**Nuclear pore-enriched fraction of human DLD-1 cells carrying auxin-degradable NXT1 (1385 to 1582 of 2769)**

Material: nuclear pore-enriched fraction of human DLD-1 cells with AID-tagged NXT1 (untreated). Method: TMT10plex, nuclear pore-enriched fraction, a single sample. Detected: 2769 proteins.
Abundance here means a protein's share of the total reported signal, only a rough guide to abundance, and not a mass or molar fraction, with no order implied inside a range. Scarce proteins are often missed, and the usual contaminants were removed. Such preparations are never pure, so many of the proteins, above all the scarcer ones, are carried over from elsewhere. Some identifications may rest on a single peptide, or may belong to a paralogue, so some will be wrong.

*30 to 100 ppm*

| gene name | accession | protein |
| --- | --- | --- |
| ABCC4 | O15439 | ATP-binding cassette sub-family C member 4 |
| ABI2 | Q9NYB9 | Abl interactor 2 |
| ACTBL2 | Q562R1 | Beta-actin-like protein 2 |
| ACTG2 | P63267 | Actin, gamma-enteric smooth muscle |
| ACTN1 | P12814 | Alpha-actinin-1 |
| ACTR1A | P61163 | Alpha-centractin |
| ACTR6 | Q9GZN1 | Actin-related protein 6 |
| ACTR8 | Q9H981 | Actin-related protein 8 |
| AGFG1 | P52594 | Arf-GAP domain and FG repeat-containing protein 1 |
| AGRN | O00468 | Agrin |
| AIMP2 | Q13155 | Aminoacyl tRNA synthase complex-interacting multifunctional protein 2 |
| AMOTL2 | Q9Y2J4 | Angiomotin-like protein 2 |
| AP3M1 | Q9Y2T2 | AP-3 complex subunit mu-1 |
| APOBEC3B | Q9UH17 | DNA dC->dU-editing enzyme APOBEC-3B |
| ARF6 | P62330 | ADP-ribosylation factor 6 |
| ARPC4 | P59998 | Actin-related protein 2/3 complex subunit 4 |
| ARPC5L | Q9BPX5 | Actin-related protein 2/3 complex subunit 5-like protein |
| ASAP1 | Q9ULH1 | Arf-GAP with SH3 domain, ANK repeat and PH domain-containing protein 1 |
| ATP1A1 | P05023 | Sodium/potassium-transporting ATPase subunit alpha-1 |
| AURKB | Q96GD4 | Aurora kinase B |
| BABAM1 | Q9NWV8 | BRISC and BRCA1-A complex member 1 |
| BCL7C | Q8WUZ0 | B-cell CLL/lymphoma 7 protein family member C |
| BMI1 | P35226 | Polycomb complex protein BMI-1 |
| BUD31 | P41223 | Protein BUD31 homolog |
| C19orf47 | Q8N9M1 | Uncharacterized protein C19orf47 |
| C1orf226 | A1L170 | Uncharacterized protein C1orf226 |
| C3 | P01024 | Complement C3 |
| CAD | P27708 | Multifunctional protein CAD |
| CCN2 | P29279 | CCN family member 2 |
| CDCA2 | Q69YH5 | Cell division cycle-associated protein 2 |
| CDK13 | Q14004 | Cyclin-dependent kinase 13 |
| CDK8 | P49336 | Cyclin-dependent kinase 8 |
| CEBPB | P17676 | CCAAT/enhancer-binding protein beta |
| CENPI | Q92674 | Centromere protein I |
| CENPU | Q71F23 | Centromere protein U |
| CEP120 | Q8N960 | Centrosomal protein of 120 kDa |
| CEP135 | Q66GS9 | Centrosomal protein of 135 kDa |
| CLIC1 | O00299 | Chloride intracellular channel protein 1 |
| CLK3 | P49761 | Dual specificity protein kinase CLK3 |
| CNNM3 | Q8NE01 | Metal transporter CNNM3 |
| CSNK1G1 | Q9HCP0 | Casein kinase I isoform gamma-1 |
| CSNK1G3 | Q9Y6M4 | Casein kinase I isoform gamma-3 |
| CUL4B | Q13620 | Cullin-4B |
| CUTC | Q9NTM9 | Copper homeostasis protein cutC homolog |
| DHX30 | Q7L2E3 | ATP-dependent RNA helicase DHX30 |
| DHX38 | Q92620 | Pre-mRNA-splicing factor ATP-dependent RNA helicase PRP16 |
| DLD | P09622 | Dihydrolipoyl dehydrogenase, mitochondrial |
| DNAJC9 | Q8WXX5 | DnaJ homolog subfamily C member 9 |
| DOT1L | Q8TEK3 | Histone-lysine N-methyltransferase, H3 lysine-79 specific |
| EIF3D | O15371 | Eukaryotic translation initiation factor 3 subunit D |
| EIF4A1 | P60842 | Eukaryotic initiation factor 4A-I |
| EIF4G1 | Q04637 | Eukaryotic translation initiation factor 4 gamma 1 |
| ELOC | Q15369 | Elongin-C |
| EPS15L1 | Q9UBC2 | Epidermal growth factor receptor substrate 15-like 1 |
| ERLIN2 | O94905 | Erlin-2 |
| EXOSC5 | Q9NQT4 | Exosome complex component RRP46 |
| EXOSC6 | Q5RKV6 | Exosome complex component MTR3 |
| FAM133B | Q5BKY9 | Protein FAM133B |
| FAM169A | Q9Y6X4 | Soluble lamin-associated protein of 75 kDa |
| FAM76B | Q5HYJ3 | Protein FAM76B |
| FAM83F | Q8NEG4 | Protein FAM83F |
| FAM83G | A6ND36 | Protein FAM83G |
| FAM98B | Q52LJ0 | Protein FAM98B |
| FNDC3B | Q53EP0 | Fibronectin type III domain-containing protein 3B |
| FSAF1 | Q8NDD1 | 40S small subunit processome assembly factor 1 |
| G3BP2 | Q9UN86 | Ras GTPase-activating protein-binding protein 2 |
| GART | P22102 | Trifunctional purine biosynthetic protein adenosine-3 |
| GATD1 | Q8NB37 | Glutamine amidotransferase-like class 1 domain-containing protein 1 |
| GRHL1 | Q9NZI5 | Grainyhead-like protein 1 homolog |
| GRHL3 | Q8TE85 | Grainyhead-like protein 3 homolog |
| GSN | P06396 | Gelsolin |
| HCFC2 | Q9Y5Z7 | Host cell factor 2 |
| HNRNPH1 | P31943 | Heterogeneous nuclear ribonucleoprotein H |
| HOMER1 | Q86YM7 | Homer protein homolog 1 |
| HPF1 | Q9NWY4 | Histone PARylation factor 1 |
| HSPE1 | P61604 | 10 kDa heat shock protein, mitochondrial |
| HSPH1 | Q92598 | Heat shock protein 105 kDa |
| IGF2BP3 | O00425 | Insulin-like growth factor 2 mRNA-binding protein 3 |
| ILK | Q13418 | Scaffold protein ILK |
| INO80E | Q8NBZ0 | INO80 complex subunit E |
| IRS1 | P35568 | Insulin receptor substrate 1 |
| ISY1 | Q9ULR0 | Pre-mRNA-splicing factor ISY1 homolog |
| ITPR2 | Q14571 | Inositol 1,4,5-trisphosphate-gated calcium channel ITPR2 |
| JADE3 | Q92613 | Protein Jade-3 |
| KANSL2 | Q9H9L4 | KAT8 regulatory NSL complex subunit 2 |
| KAT2B | Q92831 | Histone acetyltransferase KAT2B |
| KAT8 | Q9H7Z6 | Histone acetyltransferase KAT8 |
| KLF5 | Q13887 | Krueppel-like factor 5 |
| KLHL7 | Q8IXQ5 | Kelch-like protein 7 |
| KMT2B | Q9UMN6 | Histone-lysine N-methyltransferase 2B |
| L3MBTL2 | Q969R5 | Lethal(3)malignant brain tumor-like protein 2 |
| L3MBTL3 | Q96JM7 | Lethal(3)malignant brain tumor-like protein 3 |
| LAMB1 | P07942 | Laminin subunit beta-1 |
| LBR | Q14739 | Delta(14)-sterol reductase LBR |
| LDHB | P07195 | L-lactate dehydrogenase B chain |
| LIN9 | Q5TKA1 | Protein lin-9 homolog |
| LRIF1 | Q5T3J3 | Ligand-dependent nuclear receptor-interacting factor 1 |
| LSM14A | Q8ND56 | Protein LSM14 homolog A |
| LUC7L | Q9NQ29 | Putative RNA-binding protein Luc7-like 1 |
| MBTD1 | Q05BQ5 | MBT domain-containing protein 1 |
| MECP2 | P51608 | Methyl-CpG-binding protein 2 |
| MED24 | O75448 | Mediator of RNA polymerase II transcription subunit 24 |
| MORC3 | Q14149 | MORC family CW-type zinc finger protein 3 |
| MRGBP | Q9NV56 | MRG/MORF4L-binding protein |
| MRRF | Q96E11 | Ribosome-recycling factor, mitochondrial |
| MSL1 | Q68DK7 | Male-specific lethal 1 homolog |
| MTF2 | Q9Y483 | Metal-response element-binding transcription factor 2 |
| NCAPG | Q9BPX3 | Condensin complex subunit 3 |
| NCOA6 | Q14686 | Nuclear receptor coactivator 6 |
| NCOR1 | O75376 | Nuclear receptor corepressor 1 |
| NEDD1 | Q8NHV4 | Protein NEDD1 |
| NF1 | P21359 | Neurofibromin |
| NF2 | P35240 | Merlin |
| NFIC | P08651 | Nuclear factor 1 C-type |
| NFX1 | Q12986 | Transcriptional repressor NF-X1 |
| NHERF1 | O14745 | Na(+)/H(+) exchange regulatory cofactor NHE-RF1 |
| NIFK | Q9BYG3 | MKI67 FHA domain-interacting nucleolar phosphoprotein |
| NKTR | P30414 | NK-tumor recognition protein |
| NOP10 | Q9NPE3 | H/ACA ribonucleoprotein complex subunit 3 |
| NSMCE3 | Q96MG7 | Non-structural maintenance of chromosomes element 3 homolog |
| OTUD4 | Q01804 | OTU domain-containing protein 4 |
| PAK1IP1 | Q9NWT1 | p21-activated protein kinase-interacting protein 1 |
| PDCD6IP | Q8WUM4 | Programmed cell death 6-interacting protein |
| PDE4DIP | Q5VU43 | Myomegalin |
| PDIA3 | P30101 | Protein disulfide-isomerase A3 |
| PHF10 | Q8WUB8 | PHD finger protein 10 |
| PHF12 | Q96QT6 | PHD finger protein 12 |
| PHF19 | Q5T6S3 | PHD finger protein 19 |
| PLBD1 | Q6P4A8 | Phospholipase B-like 1 |
| PLOD3 | O60568 | Multifunctional procollagen lysine hydroxylase and glycosyltransferase LH3 |
| PNISR | Q8TF01 | Arginine/serine-rich protein PNISR |
| POLR2G | P62487 | DNA-directed RNA polymerase II subunit RPB7 |
| PPIE | Q9UNP9 | Peptidyl-prolyl cis-trans isomerase E |
| PPP1CA | P62136 | Serine/threonine-protein phosphatase PP1-alpha catalytic subunit |
| PPP1R21 | Q6ZMI0 | Protein phosphatase 1 regulatory subunit 21 |
| PSMD1 | Q99460 | 26S proteasome non-ATPase regulatory subunit 1 |
| PUM3 | Q15397 | Pumilio homolog 3 |
| PYCR2 | Q96C36 | Pyrroline-5-carboxylate reductase 2 |
| PYM1 | Q9BRP8 | Partner of Y14 and mago |
| RAD51AP1 | Q96B01 | RAD51-associated protein 1 |
| RBM10 | P98175 | RNA-binding protein 10 |
| RBM12B | Q8IXT5 | RNA-binding protein 12B |
| RFX1 | P22670 | MHC class II regulatory factor RFX1 |
| RHOF | Q9HBH0 | Rho-related GTP-binding protein RhoF |
| RPL13 | P26373 | Large ribosomal subunit protein eL13 |
| RPL17 | P18621 | Large ribosomal subunit protein uL22 |
| RPL21 | P46778 | Large ribosomal subunit protein eL21 |
| RPL9 | P32969 | Large ribosomal subunit protein uL6 |
| RPRD2 | Q5VT52 | Regulation of nuclear pre-mRNA domain-containing protein 2 |
| RPS15 | P62841 | Small ribosomal subunit protein uS19 |
| RPS15A | P62244 | Small ribosomal subunit protein uS8 |
| RUNX1 | Q01196 | Runt-related transcription factor 1 |
| RYBP | Q8N488 | RING1 and YY1-binding protein |
| SARNP | P82979 | SAP domain-containing ribonucleoprotein |
| SDCBP | O00560 | Syntenin-1 |
| SEMA3B | Q13214 | Semaphorin-3B |
| SERPINE2 | P07093 | Glia-derived nexin |
| SETD2 | Q9BYW2 | Histone-lysine N-methyltransferase SETD2 |
| SETDB1 | Q15047 | Histone-lysine N-methyltransferase SETDB1 |
| SGF29 | Q96ES7 | SAGA-associated factor 29 |
| SGPL1 | O95470 | Sphingosine-1-phosphate lyase 1 |
| SHCBP1 | Q8NEM2 | SHC SH2 domain-binding protein 1 |
| SHTN1 | A0MZ66 | Shootin-1 |
| SIRT6 | Q8N6T7 | NAD-dependent protein deacylase sirtuin-6 |
| SLC3A2 | P08195 | Amino acid transporter heavy chain SLC3A2 |
| SLU7 | O95391 | Pre-mRNA-splicing factor SLU7 |
| SLX4 | Q8IY92 | Structure-specific endonuclease subunit SLX4 |
| SMPDL3B | Q92485 | Acid sphingomyelinase-like phosphodiesterase 3b |
| SNRPD1 | P62314 | Small nuclear ribonucleoprotein Sm D1 |
| SNTB2 | Q13425 | Beta-2-syntrophin |
| SRCIN1 | Q9C0H9 | SRC kinase signaling inhibitor 1 |
| SRSF2 | Q01130 | Serine/arginine-rich splicing factor 2 |
| SS18 | Q15532 | Protein SSXT |
| STT3B | Q8TCJ2 | Dolichyl-diphosphooligosaccharide--protein glycosyltransferase subunit STT3B |
| TAF5L | O75529 | TAF5-like RNA polymerase II p300/CBP-associated factor-associated factor 65 kDa subunit 5L |
| TAF7 | Q15545 | Transcription initiation factor TFIID subunit 7 |
| TCP1 | P17987 | T-complex protein 1 subunit alpha |
| TDRD3 | Q9H7E2 | Tudor domain-containing protein 3 |
| TIMP3 | P35625 | Metalloproteinase inhibitor 3 |
| TMEM237 | Q96Q45 | Transmembrane protein 237 |
| TNS3 | Q68CZ2 | Tensin-3 |
| TOPBP1 | Q92547 | DNA topoisomerase 2-binding protein 1 |
| TP53BP2 | Q13625 | Apoptosis-stimulating of p53 protein 2 |
| TRA2A | Q13595 | Transformer-2 protein homolog alpha |
| TRIM2 | Q9C040 | Tripartite motif-containing protein 2 |
| TRIM56 | Q9BRZ2 | E3 ubiquitin-protein ligase TRIM56 |
| TRMT61A | Q96FX7 | tRNA (adenine(58)-N(1))-methyltransferase catalytic subunit TRMT61A |
| TSR1 | Q2NL82 | Pre-rRNA-processing protein TSR1 homolog |
| TUFM | P49411 | Elongation factor Tu, mitochondrial |
| UPF3B | Q9BZI7 | Regulator of nonsense transcripts 3B |
| USP7 | Q93009 | Ubiquitin carboxyl-terminal hydrolase 7 |
| WDHD1 | O75717 | WD repeat and HMG-box DNA-binding protein 1 |
| WDR6 | Q9NNW5 | tRNA (34-2'-O)-methyltransferase regulator WDR6 |
| WWP2 | O00308 | NEDD4-like E3 ubiquitin-protein ligase WWP2 |
| YTHDC1 | Q96MU7 | YTH domain-containing protein 1 |
| YTHDF1 | Q9BYJ9 | YTH domain-containing family protein 1 |
| ZCCHC9 | Q8N567 | Zinc finger CCHC domain-containing protein 9 |
| ZNF148 | Q9UQR1 | Zinc finger protein 148 |